Title: Imbibed versus freshly harvested Arabidopsis Col-0 seeds: proteins of the polysomal fraction (rows 1–285 of 857)

Seeds of Arabidopsis accession Columbia (Col-0) were sampled freshly harvested and, after three months of dry after-ripening, following 48 h of imbibition when germination is under way. Extracts were separated on sucrose gradients and the heavy fractions, which hold polysomes (mRNAs carrying several ribosomes), were analysed by label-free mass spectrometry. The comparison therefore spans both after-ripening and imbibition.

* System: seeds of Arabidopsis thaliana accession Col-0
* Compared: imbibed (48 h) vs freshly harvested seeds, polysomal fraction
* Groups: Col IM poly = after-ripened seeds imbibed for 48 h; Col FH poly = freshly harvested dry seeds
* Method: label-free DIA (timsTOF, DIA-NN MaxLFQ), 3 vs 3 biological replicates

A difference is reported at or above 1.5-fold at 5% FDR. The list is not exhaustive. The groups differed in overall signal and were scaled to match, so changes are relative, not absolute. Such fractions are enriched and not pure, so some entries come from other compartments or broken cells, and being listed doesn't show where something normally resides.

Of 5108 proteins compared, 396 were higher and 461 lower in “Col IM poly” than in “Col FH poly”.

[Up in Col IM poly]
gene_name	name	fold_change	replicates_agreeing
CATHB3	Cathepsin B-like protease 3	73x	3/3
TUBB1/TUBB4/TUBB5/…	Tubulin beta-1 chain	52x	3/3
At3g12860	Nucleolar protein 56	49x	3/3
GLL23	Inactive GDSL esterase/lipase-like protein 23	46x	3/3
At5g14450	GDSL esterase/lipase At5g14450	40x	3/3
ATHA2-1	F17A17.37 protein	38x	3/3
rpoC1	DNA-directed RNA polymerase subunit beta'	37x	3/3
MMI9.18	Plant invertase/pectin methylesterase inhibitor superfamily protein	37x	3/3
GLO1/GLO2	Glycolate oxidase 1	36x	3/3
REC1	Protein REDUCED CHLOROPLAST COVERAGE 1	34x	3/3
RPS4B/RPS4A	Small ribosomal subunit protein eS4y	30x	3/3
DHS1	Phospho-2-dehydro-3-deoxyheptonate aldolase 1, chloroplastic	30x	3/3
FDH	3-ketoacyl-CoA synthase 10	29x	3/3
TOM20-3	Mitochondrial import receptor subunit TOM20-3	27x	3/3
rps12-A	Small ribosomal subunit protein uS12cz/uS12cy	26x	3/3
RH3	DEAD-box ATP-dependent RNA helicase 3, chloroplastic	26x	3/3
CRD1	Magnesium-protoporphyrin IX monomethyl ester [oxidative] cyclase, chloroplastic	25x	3/3
At1g55890	Small ribosomal subunit protein mS78 (rPPR3a)	24x	3/3
SAP1	Eukaryotic aspartyl protease family protein	24x	3/3
GLO2	Glycolate oxidase 2	21x	3/3
RPL12C	Large ribosomal subunit protein bL12cx	21x	3/3
RPS5A	Small ribosomal subunit protein uS7z	21x	3/3
CP33C	At4g09040	21x	3/3
UREG	Urease accessory protein G	20x	3/3
At1g04430	Probable methyltransferase PMT8	19x	3/3
rps8	Small ribosomal subunit protein uS8c	18x	3/3
DXR	1-deoxy-D-xylulose 5-phosphate reductoisomerase, chloroplastic	16x	3/3
At5g47030	ATP synthase subunit delta', mitochondrial	16x	3/3
ALB3	Inner membrane protein ALBINO3, chloroplastic	16x	3/3
SCPL48	Serine carboxypeptidase-like 48	16x	3/3
PTAC17	At1g80480	15x	3/3
At2g47780	REF/SRPP-like protein At2g47780	14x	3/3
RPL28	Large ribosomal subunit protein bL28c	14x	3/3
PME18	Pectinesterase/pectinesterase inhibitor 18	14x	3/3
TUBB2/TUBB3	Tubulin beta-2 chain	14x	3/3
CPN60B1/CPN60B2	Chaperonin 60 subunit beta 1, chloroplastic	14x	3/3
MDAR4	Monodehydroascorbate reductase 4, peroxisomal	13x	3/3
PEX1	Peroxisomal ATPase PEX1	13x	3/3
RBCS-2B/RBCS-3B	Ribulose bisphosphate carboxylase small subunit 2B, chloroplastic	13x	3/3
rpoC2	DNA-directed RNA polymerase subunit beta''	13x	3/3
RPL11	Large ribosomal subunit protein uL11c	13x	3/3
AAE16	Probable acyl-activating enzyme 16, chloroplastic	12x	3/3
PDX11	Pyridoxal 5'-phosphate synthase subunit PDX1.1	12x	3/3
HSP70-1	Heat shock 70 kDa protein 1	12x	3/3
F15G16.210	Eukaryotic aspartyl protease family protein	12x	3/3
At3g21540	Transducin family protein / WD-40 repeat family protein	12x	3/3
ALS	Acetolactate synthase, chloroplastic	12x	3/3
ABCB4	ABC transporter B family member 4	11x	3/3
AHASS1	Acetolactate synthase small subunit 1, chloroplastic	11x	3/3
PICC	Early endosome antigen	11x	3/3
RPL7A	Large ribosomal subunit protein uL30z	11x	3/3
RPL34C	Large ribosomal subunit protein eL34x	11x	3/3
At1g30680	Twinkle homolog protein, chloroplastic/mitochondrial	11x	3/3
FLN1	Fructokinase-like 1, chloroplastic	11x	3/3
GSTF9	Glutathione S-transferase F9	11x	3/3
GSTF10	Glutathione S-transferase F10	11x	3/3
rpoA	DNA-directed RNA polymerase subunit alpha	10x	3/3
RRP5	rRNA biogenesis protein RRP5	10x	3/3
NRPB11	DNA-directed RNA polymerases II, IV and V subunit 11	10x	3/3
PFP-ALPHA1	Pyrophosphate--fructose 6-phosphate 1-phosphotransferase subunit alpha 1	10x	3/3
At4g39840	Cell wall integrity/stress response component-like protein	10x	3/3
At4g04940	Putative WD-repeat membrane protein	10x	3/3
NRPB10	DNA-directed RNA polymerases II, IV and V subunit 10	9.9x	3/3
SUC1	Sucrose transport protein SUC1	9.8x	3/3
ATS3A	Embryo-specific protein ATS3A	9.7x	3/3
GFAT1	Glutamine--fructose-6-phosphate aminotransferase [isomerizing] 1	9.6x	3/3
TEB	Protein TEEBE	9.5x	3/3
At1g02150	Pentatricopeptide repeat-containing protein At1g02150	9.4x	3/3
CLPC2	Chaperone protein ClpC2, chloroplastic	9.3x	3/3
PCS1	Glutathione gamma-glutamylcysteinyltransferase 1	9.3x	3/3
RPN1B	26S proteasome non-ATPase regulatory subunit 2 homolog B	9.2x	3/3
PER42	Peroxidase 42	9.2x	3/3
BETAC-AD/BETAB-AD	Beta-adaptin-like protein C	9.1x	3/3
MDN1	Midasin	9.1x	3/3
EMB2788	Ribosome 60S biogenesis amino-terminal protein	9.1x	3/3
At2g24280	Alpha/beta-Hydrolases superfamily protein	9.1x	3/3
SCPL25	Serine carboxypeptidase-like 25	9x	3/3
RPN6	26S proteasome non-ATPase regulatory subunit 11 homolog	9x	3/3
PYRE-F	Uridine 5'-monophosphate synthase	9x	3/3
At2g25430	Putative clathrin assembly protein At2g25430	8.9x	3/3
GYRBM/GYRBC	DNA gyrase subunit B, mitochondrial	8.9x	3/3
At1g65220	ARM repeat superfamily protein	8.9x	3/3
ACO3	Aconitate hydratase 3, mitochondrial	8.7x	3/3
GALAK	Galacturonokinase	8.7x	3/3
GWD1	Alpha-glucan water dikinase 1, chloroplastic	8.6x	3/3
MTERF7	Mitochondrial transcription termination factor family protein	8.6x	3/3
GET3C	ATPase GET3C	8.4x	3/3
At4g33940	ARM repeat superfamily protein	8.3x	3/3
PRS1/PRS2	Ribose-phosphate pyrophosphokinase 1, chloroplastic	8.3x	3/3
At1g10490	RNA cytidine acetyltransferase 1	8.2x	3/3
At4g10480	Nascent polypeptide-associated complex subunit alpha-like protein 4	8.2x	3/3
BFRUCT4	Acid beta-fructofuranosidase 4, vacuolar	8.1x	3/3
At4g31490/At4g31480	Coatomer subunit beta-2	8.1x	3/3
ATTI4	Defensin-like protein 196	8x	3/3
ARA1	L-arabinokinase	8x	3/3
At3g06530	Uncharacterized protein At3g06530	8x	3/3
CML13	Probable calcium-binding protein CML13	8x	3/3
CSP4	Cold shock domain-containing protein 4	8x	3/3
CYP96A11	Cytochrome P450, family 96, subfamily A, polypeptide 11	8x	3/3
At2g10940	At2g10940/F15K19.1	7.9x	3/3
SAM2/SAM1/METK4/…	S-adenosylmethionine synthase 2	7.9x	3/3
LTP6	Non-specific lipid-transfer protein 6	7.9x	3/3
WHY2	Single-stranded DNA-binding protein WHY2, mitochondrial	7.9x	3/3
THRRS	Threonine--tRNA ligase, mitochondrial 1	7.9x	3/3
At3g13410	2-C-methyl-D-erythritol 4-phosphate cytidylyltransferase	7.8x	3/3
ECR1	NEDD8-activating enzyme E1 catalytic subunit	7.7x	3/3
PDX13	Pyridoxal 5'-phosphate synthase subunit PDX1.3	7.7x	3/3
RPS9	Small ribosomal subunit protein uS9c	7.7x	3/3
LACS1	Long chain acyl-CoA synthetase 1	7.7x	3/3
BOP1	Ribosome biogenesis protein BOP1 homolog	7.6x	3/3
COX5B-1	Cytochrome c oxidase subunit 5b-1, mitochondrial	7.5x	3/3
PAE11	Pectin acetylesterase 11	7.4x	3/3
APF2	Aspartyl protease family protein 2	7.4x	3/3
NOP2A	25S rRNA (cytosine-C(5))-methyltransferase NOP2A	7.3x	3/3
At1g20770	Vacuolar ATPase assembly protein VMA22	7.3x	3/3
RPL5	Large ribosomal subunit protein uL5c	7.3x	3/3
POT12	Putative potassium transporter 12	7.2x	3/3
CFM4	At4g39040	7.1x	3/3
ACX2	Acyl-coenzyme A oxidase 2, peroxisomal	7.1x	3/3
At2g28450	Zinc finger CCCH domain-containing protein 24	7.1x	3/3
FAD6	Omega-6 fatty acid desaturase, chloroplastic	7x	3/3

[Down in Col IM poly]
gene_name	description	fold_change	replicates_agreeing
EM1	Em-like protein GEA1	55x	3/3
HSP70-5	Heat shock 70 kDa protein 5	42x	3/3
T22K18.16	AT3g10020/T22K18_16	41x	2/2
SMP1	SEED MATURATION PROTEIN 1	37x	2/2
At1g68070	RING-type E3 ubiquitin transferase	30x	3/3
At4g32390	Probable sugar phosphate/phosphate translocator At4g32390	30x	2/2
LEA25	Late embryogenesis abundant domain-containing protein / LEA domain-containing protein	30x	3/3
NPF7.2	Protein NRT1/ PTR FAMILY 7.2	29x	2/2
ECP31	Late embryogenesis abundant protein 32	29x	3/3
PPH	Pheophytinase, chloroplastic	27x	2/2
RAB28	Late embryogenesis abundant protein 31	27x	3/3
At4g04760	Sugar transporter ERD6-like 15	26x	3/3
EM6	Em-like protein GEA6	25x	3/3
XTH25	Probable xyloglucan endotransglucosylase/hydrolase protein 25	25x	3/3
At1g62080	UPF0540 protein At1g62080	23x	3/3
At4g25580	At4g25580/M7J2_50	21x	3/3
At1g62060	UPF0540 protein At1g62060	19x	3/3
At3g48980	O-glucosyltransferase rumi-like protein (DUF821)	19x	3/3
IPS1/IPS2	Inositol-3-phosphate synthase isozyme 1	18x	2/2
LUL1	Probable E3 ubiquitin-protein ligase LUL1	17x	2/2
HSP22.0	22.0 kDa heat shock protein	17x	3/3
HSP17.7	17.7 kDa class II heat shock protein	17x	3/3
At1g08170	Histone H2B.2	16x	3/3
PILS6	Protein PIN-LIKES 6	16x	3/3
ASN1	Asparagine synthetase [glutamine-hydrolyzing] 1	16x	2/2
At2g34740	Probable protein phosphatase 2C 28	16x	2/2
LTI65	Low-temperature-induced 65 kDa protein	15x	3/3
AHA4	ATPase 4, plasma membrane-type	15x	3/3
PAP9	Probable plastid-lipid-associated protein 9, chloroplastic	15x	3/3
HVA22B	HVA22-like protein b	14x	3/3
CBSDUF4	Putative DUF21 domain-containing protein At1g03270	14x	3/3
THH1	Protein TOM THREE HOMOLOG 1	13x	3/3
At1g07985	Expressed protein	13x	3/3
At5g20940	beta-glucosidase	12x	3/3
AP22.17	Late embryogenesis abundant (LEA) protein	12x	3/3
HIPP27	Heavy metal-associated isoprenylated plant protein 27	12x	3/3
F17F16.3	F17F16.3 protein	12x	3/3
CWC16B	Splicing factor YJU2	12x	2/2
HSP17.6B	17.6 kDa class I heat shock protein 2	11x	3/3
At2g38465	Expressed protein	11x	3/3
MO3	Monooxygenase 3	11x	2/2
CCD4	Probable carotenoid cleavage dioxygenase 4, chloroplastic	11x	3/3
At1g62000	UPF0540 protein At1g62000	11x	3/3
At1g22600	Late embryogenesis abundant protein (LEA) family protein	10x	2/2
At3g04780	PITH domain-containing protein At3g04780	10x	2/2
HSD6	11-beta-hydroxysteroid dehydrogenase-like 6	10x	3/3
LEA46	Late embryogenesis abundant protein 46	9.7x	3/3
At3g16190	Probable inactive nicotinamidase At3g16190	9.6x	3/3
RPL19C/RPL19A	Large ribosomal subunit protein eL19y	9.6x	3/3
PER43	Peroxidase 43	9.5x	2/2
SDR5	Short-chain dehydrogenase reductase 5	9.5x	2/2
NTMC2T51	At1g50260	9.5x	3/3
PLT6	Probable polyol transporter 6	9.2x	3/3
JAL36	Jacalin-related lectin 36	9.1x	3/3
CYP71A19	Cytochrome P450 71A19	9.1x	3/3
CYP76C7	Cytochrome P450 monooxygenase-like protein	9x	3/3
At5g44360	Berberine bridge enzyme-like 23	9x	3/3
ACX1.2	Putative peroxisomal acyl-coenzyme A oxidase 1.2	8.9x	2/2
LECRK71	L-type lectin-domain containing receptor kinase VII.1	8.9x	2/2
HCAR	7-hydroxymethyl chlorophyll a reductase, chloroplastic	8.8x	3/3
OSCA2.3	Hyperosmolality-gated Ca2+ permeable channel 2.3	8.7x	3/3
At1g23430	Peptidase C15, pyroglutamyl peptidase I-like protein	8.6x	2/2
At5g50170	C2 and GRAM domain-containing protein At5g50170	8.6x	3/3
PUX1	Plant UBX domain-containing protein 1	8.6x	3/3
At3g01570	Oleosin 5	8.5x	3/3
HSP17.4A	17.4 kDa class I heat shock protein	8.5x	3/3
At1g24735	S-adenosyl-L-methionine-dependent methyltransferases superfamily protein	8.4x	3/3
At5g60760	P-loop NTPase domain-containing protein LPA1 homolog 1	8.3x	2/2
At5g19580	Glyoxal oxidase-related protein	8.3x	3/3
At5g66150	Probable alpha-mannosidase At5g66150	8.3x	2/2
DL4005W	Dynein light chain	8.3x	3/3
At1g48610	Putative DNA-binding protein At1g48610	8.2x	3/3
MCK7.8	AT5G58210 protein	7.9x	2/2
VAMP712	Vesicle-associated membrane protein 712	7.9x	3/3
TOM2A	Tobamovirus multiplication protein 2A	7.9x	3/3
BLP3	AT3g56130/F18O21_90	7.9x	3/3
At3g53040	Late embryogenesis abundant protein At3g53040	7.8x	3/3
ABCG8	ABC transporter G family member 8	7.8x	2/2
NPF8.1	Protein NRT1/ PTR FAMILY 8.1	7.7x	3/3
DEGP1	Protease Do-like 1, chloroplastic	7.7x	3/3
MSD2	Superoxide dismutase [Mn] 2, mitochondrial	7.7x	3/3
FER2	Ferritin-2, chloroplastic	7.6x	3/3
At3g15260	Probable protein phosphatase 2C 39	7.6x	3/3
NSP5	Thiohydroximate-O-sulfate sulfur/sulfate-lyase (nitrile-forming) NSP5	7.6x	3/3
ATG8B	Autophagy-related protein 8b	7.5x	3/3
ENO1	Enolase 1, chloroplastic	7.5x	3/3
PAO	Pheophorbide a oxygenase, chloroplastic	7.4x	3/3
At1g19530	DNA polymerase epsilon catalytic subunit A	7.4x	3/3
CUAO	Amine oxidase	7.4x	3/3
MOS11	Protein MODIFIER OF SNC1 11	7.4x	3/3
CCZ1A	Vacuolar fusion protein CCZ1 homolog A	7.3x	2/2
SDR1	(+)-neomenthol dehydrogenase	7.3x	3/3
PXG3	Probable peroxygenase 3	7.3x	3/3
CLPB1	Chaperone protein ClpB1	7.3x	3/3
LDIP	Voltage-dependent L-type calcium channel subunit	7.2x	3/3
MBD11	Methyl-CpG-binding domain-containing protein 11	7.2x	3/3
GSTU9	Glutathione S-transferase U9	7.2x	3/3
At4g13160	At4g13160	7.2x	3/3
PAP13	Probable plastid-lipid-associated protein 13, chloroplastic	7.2x	3/3
ATL6	E3 ubiquitin-protein ligase ATL6	7.1x	3/3
At4g21020	Late embryogenesis abundant protein (LEA) family protein	7.1x	3/3
PTC52	Protochlorophyllide-dependent translocon component 52, chloroplastic	7x	3/3
MRO11.11	At5g23850	7x	3/3
At3g58600	Adaptin ear-binding coat-associated protein 1 NECAP-1	7x	3/3
ECP63	Late embryogenesis abundant protein ECP63	6.9x	3/3
UNE2	At1g78130	6.9x	3/3
PGRL1A	PGR5-like protein 1A, chloroplastic	6.9x	3/3
AKR4C9	NADPH-dependent aldo-keto reductase, chloroplastic	6.8x	3/3
HMGB1	High mobility group B protein 1	6.8x	3/3
ACCT2	Acetyl-CoA acetyltransferase 2	6.7x	3/3
YSL7	Probable metal-nicotianamine transporter YSL7	6.7x	3/3
At2g24580	Probable sarcosine oxidase	6.7x	3/3
At3g04200	Germin-like protein subfamily 1 member 6	6.7x	3/3
At2g29300	Tropinone reductase homolog At2g29300	6.7x	3/3
At4g09150	T-complex protein 11	6.7x	3/3
GNAT8	GCN5-related N-acetyltransferase 8	6.7x	3/3
At2g13290	Beta-1,4-N-acetylglucosaminyltransferase family protein	6.6x	2/2
CAT9	Cationic amino acid transporter 9, chloroplastic	6.6x	3/3
At3g03610	ELMO/CED-12 family protein	6.6x	3/3
STR9	Rhodanese-like domain-containing protein 9, chloroplastic	6.5x	3/3
At5g01300	PEBP (Phosphatidylethanolamine-binding protein) family protein	6.5x	3/3

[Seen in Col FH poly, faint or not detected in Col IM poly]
gene	description	replicates_detected
DREB2D	Dehydration-responsive element-binding protein 2D	3/3
GLYI8	Expressed protein	3/3
M17	Late embryogenesis abundant protein M17	3/3
CCX2	Cation/calcium exchanger 2	3/3
At5g54000	2-oxoglutarate (2OG) and Fe(II)-dependent oxygenase superfamily protein	3/3
NET3A	Protein NETWORKED 3A	3/3
STKL1	Transcription factor STKL1	3/3
GINT1	Glucosamine inositolphosphorylceramide transferase 1	3/3
At1g21400	2-oxoisovalerate dehydrogenase subunit alpha 1, mitochondrial	3/3
HMGB2/HMGB3	High mobility group B protein 2	3/3
SFP2	Sugar transporter ERD6-like 18	3/3
PPME1	Pectinesterase PPME1	3/3
AP22.27	PQ-loop repeat family protein / transmembrane family protein	3/3
FAE1	3-ketoacyl-CoA synthase 18	3/3
AHG1	Probable protein phosphatase 2C 75	3/3
At3g07850	Exopolygalacturonase clone GBGA483	3/3
At5g10580	DUF599 domain-containing protein	3/3
FUT3	Fucosyltransferase 3	3/3
4CL2	4-coumarate--CoA ligase 2	3/3
NPF4.1	Protein NRT1/ PTR FAMILY 4.1	3/3
F19K23.16	At1g62225	3/3
S-ACP-DES3	Stearoyl-[acyl-carrier-protein] 9-desaturase 3, chloroplastic	3/3
NIT4	Bifunctional nitrilase/nitrile hydratase NIT4	3/3
At1g01500	Uncharacterized protein At1g01500	3/3
OPT5	Oligopeptide transporter 5	3/3
RAP2-1	Ethylene-responsive transcription factor RAP2-1	3/3
FEX	Camphor resistance CrcB family protein	3/3
At4g08310	DNA ligase	3/3
BAG6	BAG family molecular chaperone regulator 6	3/3
ACR1	ACT domain-containing protein ACR1	3/3
RP1/RP2	Pyruvate, phosphate dikinase regulatory protein 1, chloroplastic	3/3
LARP1B	La-related protein 1B	3/3
LAC5	Laccase-5	3/3
At3g28790	Transmembrane protein, putative (DUF1216)	3/3
GDPDL5	Glycerophosphodiester phosphodiesterase GDPDL5	3/3
At3g04150	Putative germin-like protein subfamily 1 member 2	3/3
FRO2	Ferric reduction oxidase 2	3/3
MRG7.9	Gb|AAF00631.1	3/3
OCT7	Organic cation/carnitine transporter 7	3/3
AITR5	von willebrand factor A domain protein	3/3
At5g25520	SPOC domain / Transcription elongation factor S-II protein	3/3
MGL	Methionine gamma-lyase	3/3
RHC1A	Probable E3 ubiquitin-protein ligase RHC1A	3/3

Seed maturation proteins, including Em-like GEA1 and GEA6, SEED MATURATION PROTEIN 1, several LEA proteins and small heat shock proteins, drop sharply. Rising proteins include chloroplast ribosomal proteins (uS12c, uS8c, bL12c), the plastid RNA polymerase subunit rpoC1 and glycolate oxidases, consistent with plastid development in the germinating seedling. The heavy fraction carries much non-ribosomal material, so changes partly reflect the whole seed.